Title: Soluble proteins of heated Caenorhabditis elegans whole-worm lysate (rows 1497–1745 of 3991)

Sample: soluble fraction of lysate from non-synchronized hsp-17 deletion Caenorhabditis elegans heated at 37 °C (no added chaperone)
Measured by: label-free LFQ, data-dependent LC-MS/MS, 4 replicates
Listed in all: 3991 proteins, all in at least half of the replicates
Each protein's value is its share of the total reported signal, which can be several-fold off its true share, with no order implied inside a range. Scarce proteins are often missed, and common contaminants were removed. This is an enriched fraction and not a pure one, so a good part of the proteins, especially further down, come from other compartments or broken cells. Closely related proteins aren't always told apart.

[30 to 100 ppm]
aagr-4 (Gal_mutarotas_2 domain-containing protein) [O17352]; abhd-11.2 (AB hydrolase-1 domain-containing protein) [O45707]; adr-1 (A-to-I RNA editing regulator adr-1) [Q9U3D6]; alh-11 (Aldedh domain-containing protein) [Q20352]; allo-1 (Allophagy receptor allo-1) [Q9U389]; aman-1 (Alpha-mannosidase) [Q20829]; arl-8 (ADP-ribosylation factor-like protein 8B) [G5EDC6]; arx-6 (Probable actin-related protein 2/3 complex subunit 4) [P58798]; B0491.5 (Complex I-B14.7) [Q17512]; bca-1 (Beta carbonic anhydrase 1) [Q22460]; bcmo-2 (Beta-Carotene 15,15-MonoOxygenase) [Q9TXT9].
bigr-1 (HAD family phosphatase) [O17860]; C01B10.6 (EGF-like domain-containing protein) [V6CLC8]; C01B4.6 (Aldose 1-epimerase) [G5ECR6]; C01G5.5 (Aldo_ket_red domain-containing protein) [Q17568]; C02F12.5 (BPTI/Kunitz inhibitor domain-containing protein C02F12.5) [Q11101]; C03G6.17 (DUF1248 domain-containing protein) [O01460]; C05C8.1 (ATP synthase subunit s, mitochondrial) [A6PVA5]; C05D9.3 (Uncharacterized integrin beta-like protein C05D9.3) [Q9GYK2]; C08B6.8 (Probable oligoribonuclease) [Q17819]; C18B2.4 (GRAM domain-containing protein) [Q18075]; C25E10.8 (TIL domain-containing protein) [Q18157].
C39D10.8 (DUF4440 domain-containing protein) [H2KYM0]; C45G9.5 (Uncharacterized protein C45G9.5) [Q09278]; C46C2.5 (DUF19 domain-containing protein) [Q9U3M0]; cash-1 (WD_REPEATS_REGION domain-containing protein) [G5EE12]; cav-1 (Caveolin-1) [Q94051]; CELE_D1086.1 (DUF19 domain-containing protein) [O17726]; CELE_F01F1.15 (DUF3456 domain-containing protein) [Q95QN1]; CELE_F20D1.3 (Protein Skeletor) [Q93535]; CELE_F21C10.10 (3-hydroxyacyl-CoA dehydrogenase NAD binding domain-containing protein) [Q19660]; CELE_F22B8.7 (MOSC domain-containing protein) [O45394]; CELE_F25E2.3 (Acyl-CoA thioesterase II) [Q19781].
CELE_F35D11.4 (CYTH domain-containing protein) [Q20034]; CELE_F37C4.6 (Amino_oxidase domain-containing protein) [O61196]; CELE_F39B2.3 (PKS_ER domain-containing protein) [O45496]; CELE_F40G9.17 (ANK_REP_REGION domain-containing protein) [C0Z1Y9]; CELE_F42A10.7 (MD-2-related lipid-recognition domain-containing protein) [Q20312]; CELE_F45F2.9 (5-deoxynucleotidase HDDC2) [E1B6Q7]; CELE_F45G2.7 (COMM domain-containing protein) [O62249]; CELE_F53F1.3 (Aldo_ket_red domain-containing protein) [P91998]; CELE_F54D5.3 (NIM-2 protein) [Q20769]; CELE_F55B11.3 (DUF19 domain-containing protein) [O17893]; CELE_F56D3.1 (Apple domain-containing protein) [Q20877].
CELE_F58B3.6 (Interferon-related developmental regulator N-terminal domain-containing protein) [Q20965]; CELE_F59C6.5 (NADH dehydrogenase [ubiquinone] 1 beta subcomplex subunit 10) [Q93831]; CELE_LLC1.2 (DUF19 domain-containing protein) [O17954]; CELE_M01G12.9 (Decapping nuclease) [O62317]; CELE_M04F3.4 (EF-hand domain-containing protein) [Q95Y96]; CELE_R09H10.5 (EGF-like domain-containing protein) [Q21884]; CELE_R12C12.5 (Charged multivesicular body protein 4b) [Q21959]; CELE_T12A2.1 (Probable imidazolonepropionase) [Q22419]; CELE_T19D12.4 (VWFA domain-containing protein) [O76836]; CELE_T21H3.1 (Lipase_3 domain-containing protein) [H2KZV5]; CELE_T23G11.7 (Vacuolar protein sorting-associated protein VTA1 homolog) [O45812].
CELE_T28A11.2 (DUF19 domain-containing protein) [A5HU97]; CELE_T28D6.6 (OBG-type G domain-containing protein) [G5EGL2]; CELE_VM106R.1 (BTB domain-containing protein) [A0PD34]; CELE_W01A11.1 (Epoxide hydrolase) [Q23068]; CELE_W01B11.6 (Thioredoxin domain-containing protein) [O45017]; CELE_W04G3.5 (Pribosyltran_N domain-containing protein) [Q23166]; CELE_W06B4.2 (GlcNAc kinase) [Q23195]; CELE_Y105C5A.8 (DUF19 domain-containing protein) [Q2HQL2]; CELE_Y106G6H.14 (Osteoclast-stimulating factor 1) [Q9U2Z5]; CELE_Y16B4A.2 (Carboxypeptidase) [K8ESM2]; CELE_Y38E10A.22 (Armadillo-type protein) [H2KMK6].
CELE_Y39G10AR.9 (WD_REPEATS_REGION domain-containing protein) [G4SF15]; CELE_Y41D4A.5 (Tyrosine-protein phosphatase) [Q95Y26]; CELE_Y44A6D.2 (Antitoxin) [Q9XXE2]; CELE_Y47G6A.18 (Golgi phosphoprotein 3 homolog sauron) [Q9N3S8]; CELE_Y48G9A.9 (Tyrosine-protein phosphatase) [H2KZ95]; CELE_Y50D4B.4 (PAW domain-containing protein) [A0A0K3ASH9]; CELE_Y53G8AR.9 (C3H1-type domain-containing protein) [Q9N3F7]; CELE_Y53H1B.2 (Slit-like 3 protein) [G5EDV7]; CELE_Y54F10AM.5 (NADH dehydrogenase [ubiquinone] 1 alpha subcomplex subunit 8) [Q9BL03]; CELE_Y54G11A.7 (Tetratricopeptide repeat protein 38) [Q9XW01]; CELE_Y54H5A.1 (WD_REPEATS_REGION domain-containing protein) [Q9N393].
CELE_Y54H5A.2 (Protein HGH1 homolog) [Q9BL64]; CELE_Y57G11C.9 (RRM domain-containing protein) [Q9U203]; CELE_Y59E9AL.2 (Nematode Specific Peptide family) [G5ECF8]; CELE_Y69H2.3 (Follistatin-like domain-containing protein) [Q9U1T6]; CELE_Y71H2AM.6 (DNA/pantothenate metabolism flavoprotein C-terminal domain-containing protein) [Q9BL36]; cest-17 (Carboxylic ester hydrolase) [Q21266]; cgp-1 (GTP-binding protein cgp-1) [Q18905]; cht-3 (Chitinase-like protein C25A8.4) [Q18143]; cka-1 (Choline Kinase A) [B3GWD5]; cku-80 (ATP-dependent DNA helicase II subunit 2) [Q21829]; clec-146 (C-type lectin domain-containing protein) [B7WNB3].
clec-47 (C-type lectin domain-containing protein) [O18076]; clec-88 (C-type lectin domain-containing protein 88) [Q86NG3]; cnx-1 (Calnexin) [P34652]; copz-1 (Probable coatomer subunit zeta) [O17901]; coq-6 (Ubiquinone biosynthesis monooxygenase COQ6, mitochondrial) [O01884]; cpf-1 (WD_REPEATS_REGION domain-containing protein) [Q19864]; csn-6 (COP9 signalosome complex subunit 6) [Q95PZ0]; ctc-2 (Cytochrome c oxidase subunit 2) [P24894]; cth-2 (Putative cystathionine gamma-lyase 2) [P55216]; ctsa-1.2 (Serine carboxypeptidase ctsa-1.2) [P52715]; D2005.3 (Uncharacterized protein D2005.3) [Q93408].
dao-2 (DB domain-containing protein) [Q86LS4]; ddo-2 (D-aspartate oxidase 2) [Q19564]; ddp-1 (Mitochondrial import inner membrane translocase subunit Tim8) [Q9N408]; deps-1 (P-granule-associated protein deps-1) [Q9N303]; dhs-15 (DeHydrogenases, Short chain) [Q9N5G1]; dhs-30 (DeHydrogenases, Short chain) [Q65ZI3]; dif-1 (Protein dif-1) [Q27257]; dis-3 (Probable exosome complex exonuclease RRP44) [Q17632]; dlg-1 (Disks large homolog 1) [G5ECY0]; dnc-1 (Dynactin subunit 1) [Q23542]; dnc-3 (DyNactin Complex component) [Q965K5].
dnj-7 (DNaJ domain (Prokaryotic heat shock protein)) [P91189]; dpy-11 (Thioredoxin domain-containing protein) [G5EC91]; dss-1 (Probable 26S proteasome complex subunit dss-1) [Q95Y72]; egl-3 (Neuroendocrine convertase 2) [G5ECN9]; eif-2A (Eukaryotic translation initiation factor 2A) [Q19052]; emb-4 (Intron-binding protein aquarius) [Q9U1Q7]; exc-4 (Chloride intracellular channel exc-4) [Q8WQA4]; exo-3 (DNA-(apurinic or apyrimidinic site) endonuclease) [G5EBR7]; F37F2.2 (Probable signal recognition particle 19 kDa protein) [O61749]; F46F11.1 (Inositol hexakisphosphate and diphosphoinositol-pentakisphosphate kinase) [P91309]; F52B11.2 (Probable phosphomannomutase) [Q9XUE6].
faah-4 (Monoglyceride lipase faah-4) [Q9U217]; fem-2 (Protein phosphatase fem-2) [P49594]; gas-1 (Probable NADH dehydrogenase [ubiquinone] iron-sulfur protein 2, mitochondrial) [Q93873]; gcsh-1 (Glycine cleavage system H protein) [O62122]; ger-1 (GDP-L-fucose synthase) [G5EER4]; gln-6 (Glutamine synthetase) [O02225]; got-2.1 (Aspartate aminotransferase) [O01804]; gpc-2 (G protein gamma domain-containing protein) [G5ECT6]; gpx-1 (Glutathione peroxidase 1) [O02621]; gpx-5 (Glutathione peroxidase) [Q93204]; gst-10 (Glutathione S-transferase P 10) [Q9N4X8].
haf-4 (HAlF transporter (PGP related)) [V6CLE7]; his-1 (Histone H4) [P62784]; hmg-11 (HMG) [G5EEL9]; hmg-4 (FACT complex subunit SSRP1-A) [P41848]; hpo-18 (ATP synthase subunit epsilon, mitochondrial) [O16298]; hsp-12.6 (Heat shock protein 12.6) [G5EE36]; hsp-16.1 (Heat shock protein Hsp-16.1/Hsp-16.11) [P34696]; ife-3 (Eukaryotic translation initiation factor 4E-3) [O61955]; ipla-1 (Intracellular phospholipase A1) [G5EEM9]; K02F3.2 (Probable calcium-binding mitochondrial carrier K02F3.2) [Q21153]; klp-12 (Kinesin-like protein klp-12) [G5EGS3].
klp-17 (Kinesin like protein) [Q9NL51]; lam-2 (Laminin-like protein lam-2) [Q18823]; lect-2 (Leukocyte cell-derived chemotaxin-2 homolog) [Q21241]; let-60 (Ras protein let-60) [P22981]; let-805 (Myotactin form B) [Q9UB28]; lgg-1 (Protein lgg-1) [Q09490]; lonp-1 (Lon protease homolog, mitochondrial) [O44952]; lpr-3 (LiPocalin-Related protein) [G5EEA2]; lron-7 (LRRCT domain-containing protein) [H2L0D5]; lsm-1 (U6 snRNA-associated Sm-like protein LSm1) [Q20229]; lsm-6 (Sm domain-containing protein) [Q95XN6].
mcm-3 (DNA helicase) [Q9XVR7]; mcm-4 (DNA replication licensing factor mcm-4) [Q95XQ8]; mek-1 (Dual specificity mitogen-activated protein kinase kinase mek-1) [Q21307]; mep-1 (MOG interacting and ectopic P-granules protein 1) [Q21502]; metr-1 (Probable methionine synthase) [Q09582]; moc-1 (Molybdopterin molybdenumtransferase) [G5EGH2]; mrg-1 (Mortality factor related protein 1) [A7DTF0]; mrpl-12 (Mitochondrial Ribosomal Protein, Large) [O18180]; mrps-9 (Small ribosomal subunit protein uS9m) [P34388]; msi-1 (RNA-binding protein Musashi homolog 1) [G5EFS2]; mtpn-1 (ANK_REP_REGION domain-containing protein) [Q18587].
mtre-1 (Uncharacterized protein mtre-1) [Q09347]; myo-3 (Myosin-3) [P12844]; ncap-1 (DUF1681 domain-containing protein) [Q9N489]; ncbp-1 (Nuclear cap-binding protein subunit 1) [O01763]; ndua-5 (Probable NADH dehydrogenase [ubiquinone] 1 alpha subcomplex subunit 5) [Q18359]; nduf-7 (Probable NADH dehydrogenase [ubiquinone] iron-sulfur protein 7, mitochondrial) [Q94360]; ndus-8 (Probable NADH dehydrogenase [ubiquinone] iron-sulfur protein 8, mitochondrial) [Q22619]; ndx-6 (Putative nudix hydrolase 6) [Q09297]; nep-1 (Neprilysin-1) [Q18673]; nid-1 (NIDogen (Basement membrane protein)) [C7FZU4]; nucb-1 (NUCleoBindin homolog) [Q20384].
nuo-3 (NADH Ubiquinone Oxidoreductase) [O18236]; nxf-1 (Nuclear RNA export factor 1) [Q9XVS7]; ogt-1 (UDP-N-acetylglucosamine--peptide N-acetylglucosaminyltransferase) [O18158]; oig-2 (Ig-like domain-containing protein) [Q9XWM1]; ost-1 (SPARC) [P34714]; pabp-2 (RRM domain-containing protein) [Q93233]; par-1 (Serine/threonine-protein kinase par-1) [Q9TW45]; pat-4 (Integrin-linked protein kinase homolog pat-4) [Q9TZC4]; pat-6 (Paralyzed arrest at two-fold protein 6) [O16785]; pbrm-1 (HMG box domain-containing protein) [G5EEY5]; pcp-5 (Prolyl carboxy peptidase like protein 5) [P34676].
pcyt-2.1 (CTP_transf_like domain-containing protein) [Q9BKU2]; pdpr-1 (Pyruvate Dehydrogenase Phosphatase Regulatory subunit) [Q9U300]; pfd-6 (Probable prefoldin subunit 6) [P52554]; pfkb-1.2 (6-phosphofructo-2-kinase/fructose-2,6-bisphosphatase) [Q21122]; phy-2 (Prolyl 4-hydroxylase subunit alpha-2) [Q20065]; pkc-1 (Protein kinase C-like 1B) [P34885]; pkc-3 (Protein kinase C-like 3) [Q19266]; pmk-1 (Mitogen-activated protein kinase pmk-1) [Q17446]; ppt-1 (Palmitoyl-protein thioesterase 1) [Q20390]; pus-1 (PseudoU_synth_1 domain-containing protein) [Q9XXN0]; pxn-1 (Peroxidasin homolog pxn-1) [Q1ENI8].
R151.8A (R151.8A protein) [G5EG26]; rab-8 (Rab-8) [G5EFC1]; ran-5 (RanBD1 domain-containing protein) [Q21961]; rbc-1 (WD_REPEATS_REGION domain-containing protein) [A0A4V0INT8]; repo-1 (Matrin-type domain-containing protein) [Q19335]; rfp-1 (E3 ubiquitin-protein ligase bre-1) [P34537]; rme-8 (J domain-containing protein) [O62178]; rpb-5 (DNA-directed RNA polymerases I, II, and III subunit RPABC1) [Q9N5K2]; rpoa-1 (DNA-directed RNA polymerase subunit) [G5ED21]; rsu-1 (Ras SUppressor homolog) [Q09497]; sdha-2 (Succinate dehydrogenase [ubiquinone] flavoprotein subunit, mitochondrial) [O44954].
sdz-8 (SKN-1 Dependent Zygotic transcript) [P90780]; sec-61.a (Plug_translocon domain-containing protein) [O18239]; sftb-1 (SF3b1 domain-containing protein) [G5EEQ8]; sly-1 (SLY1 homolog) [A7LPF3]; sod-3 (Superoxide dismutase [Mn] 2, mitochondrial) [P41977]; sod-4 (Extracellular superoxide dismutase [Cu-Zn]) [P34461]; spt-16 (FACT complex subunit spt-16) [Q9N5R9]; sqrd-1 (Pyr_redox_2 domain-containing protein) [C6KRP5]; srp-1 (SERPIN domain-containing protein) [G5EE40]; sur-5 (Acetoacetyl-CoA synthetase) [Q21166]; swsn-2.2 (SWI/SNF chromatin-remodeling accessory subunit 2) [O02101].
tdo-2 (Tryptophan 2,3-dioxygenase) [Q09474]; timp-1 (NTR domain-containing protein) [Q21267]; trm-2a (RRM domain-containing protein) [Q9N5L0]; trxr-1 (Thioredoxin reductase 1) [Q17745]; ttr-36 (TransThyretin-Related family domain) [Q45EK1]; ttr-46 (Transthyretin-like protein 46) [Q22285]; ttr-6 (TransThyretin-Related family domain) [O17345]; ttr-8 (TransThyretin-Related family domain) [Q95Y93]; txdc-9 (Thioredoxin domain-containing protein 9) [Q11183]; tyms-1 (Thymidylate synthase) [Q9N588]; ula-1 (NEDD8-activating enzyme E1 regulatory subunit) [Q18217].
ule-5 (Uterine Lumin Expressed/locailized) [Q9XWT3]; unc-37 (Transcription factor unc-37) [O02482]; unc-45 (TPR_REGION domain-containing protein) [G5EG62]; unc-87 (Protein unc-87) [P37806]; vps-25 (ESCRT-II complex subunit VPS25) [Q9U354]; vps-35 (Vacuolar protein sorting-associated protein 35) [Q21053]; vps-60 (Related to yeast Vacuolar Protein Sorting factor) [O16458]; vwa-8 (VWFA domain-containing protein) [Q19346]; wago-4 (Argonaute protein wago-4) [O62275]; wah-1 (Worm AIF (Apoptosis inducing factor) Homolog) [Q9U229]; wdr-5.1 (WD repeat-containing protein wdr-5.1) [Q17963].
xrn-1 (5-3 exoribonuclease 1) [Q9BHK7]; Y54E10A.10 (Ribosome production factor 2 homolog) [Q9N3F0]; Y73F4A.1 (DOMON domain-containing protein Y73F4A.1) [Q9XWC2]; Y92H12BR.3 (Uncharacterized protein Y92H12BR.3) [Q9BPN8]; zig-11 (Ig-like domain-containing protein) [Q9BPN5]; ZK353.9 (PITH domain-containing protein ZK353.9) [Q95ZI6]; ztf-4 (RRM domain-containing protein) [Q9TZI2].